## dpysl3, Dihydropyrimidinase-related protein 3, Danio rerio [Q52PJ5]

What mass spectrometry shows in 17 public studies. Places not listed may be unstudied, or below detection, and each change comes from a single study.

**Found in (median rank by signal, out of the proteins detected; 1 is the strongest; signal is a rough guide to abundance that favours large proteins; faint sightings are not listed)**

* retina	#25 of 1300 (1 study)
* brain	#37 of 800 (1 study)
* telencephalon	#110 of 700 (1 study)
* tectum and habenula	#110 of 720 (1 study)
* medulla oblongata	#120 of 580 (1 study)
* eye	#230 of 1700 (2 studies, 210 to 250)
* larva	#240 of 1300 (3 studies, 40 to 390)
* embryo	#270 of 1500 (3 studies, 55 to 330)
* atrium	#640 of 5300 (1 study)
* larval trunk	#740 of 5700 (1 study)
* ventricle	#800 of 5000 (1 study)
* PAC2 cells	#1100 of 6400 (1 study)
* sperm	#1200 of 4700 (1 study)

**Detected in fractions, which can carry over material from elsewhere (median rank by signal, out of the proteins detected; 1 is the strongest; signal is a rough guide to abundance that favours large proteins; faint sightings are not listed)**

* brain, myelin	#65 of 480 (1 study)
* retina photoreceptors, outer segments	#140 of 1000 (1 study)
* skeletal muscle, mitochondria	#290 of 1100 (1 study)

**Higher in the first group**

* day 28 (late stationary phase) vs day 4 (early exponential phase) [zebrafish PAC2 embryonic cell line cultured cells]: 4.4-fold (n=3)
* day 18 (early stationary phase) vs day 7 (mid-exponential phase) [zebrafish PAC2 embryonic cell line cultured cells]: 2.5-fold (n=3)